**Oryza sativa Os05g0162200 protein (Os05g0162200)**

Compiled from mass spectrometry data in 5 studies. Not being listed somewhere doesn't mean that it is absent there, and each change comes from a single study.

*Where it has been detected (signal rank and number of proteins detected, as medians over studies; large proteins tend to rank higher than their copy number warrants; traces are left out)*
  seed [no. 1500 of 6000 (1 study)]
  leaf [no. 3500 of 7700 (4 studies, 1500 to 6500)]
  shoot [no. 2800 of 4300 (1 study)]
  shoot (Oryza sativa with Rhizoctonia solani) [no. 2900 of 4300 (1 study)]

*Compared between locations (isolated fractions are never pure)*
  seed vs leaf, in Oryza sativa: 2.3× higher (n=3)